**Sycn Syncollin in Mus musculus**

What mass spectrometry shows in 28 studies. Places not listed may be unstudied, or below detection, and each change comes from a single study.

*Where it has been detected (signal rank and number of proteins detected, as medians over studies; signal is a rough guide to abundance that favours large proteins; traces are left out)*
* pancreas  no. 200 of 1800 (6 studies, 64 to 1000)
* amniotic fluid  no. 340 of 530 (1 study)
* urine  no. 680 of 2000 (1 study)
* colon  no. 1200 of 3400 (5 studies, 380 to 4500)
* intestinal crypts  no. 1800 of 4100 (1 study)
* pancreatic islets  no. 2100 of 5900 (5 studies, 960 to 5900)
* intestine  no. 2700 of 7600 (3 studies, 1300 to 3200)
* stomach  no. 2900 of 8000 (2 studies, 2400 to 3400)
* intestinal epithelial cells  no. 2800 of 7300 (1 study)
* colon (Mus musculus with Citrobacter rodentium)  no. 3100 of 4700 (1 study)
* distal colon  no. 3600 of 6000 (1 study)
* colon epithelium (Mus musculus with Citrobacter rodentium)  no. 4100 of 6300 (1 study)

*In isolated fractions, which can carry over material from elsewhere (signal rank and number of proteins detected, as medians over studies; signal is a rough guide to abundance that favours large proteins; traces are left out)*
* pancreas, peptide fraction (molecular weight cut-off filtrate)  no. 100 of 510 (1 study)

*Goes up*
* high-fat diet vs low-fat diet, in pancreas of C57BL/6J mice: 2.9-fold (n=12)
* proximal tubule megalin deletion vs Cre-negative control, before cardiac arrest and CPR, in 24 h urine collections from adult LRP2(fl/fl);apoE-Cre mice: 4.1-fold (n=2)

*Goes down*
* wild-type Citrobacter rodentium infection vs uninfected, in intestinal epithelial cells isolated from the colon of mice: 3.6-fold (n=2)

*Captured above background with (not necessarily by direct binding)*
* RACK2 pull-down vs beads without RACK2, both with 10 uM KIKIC peptide, in pull-downs with avidin beads from mouse liver lysate: 2-fold (n=2)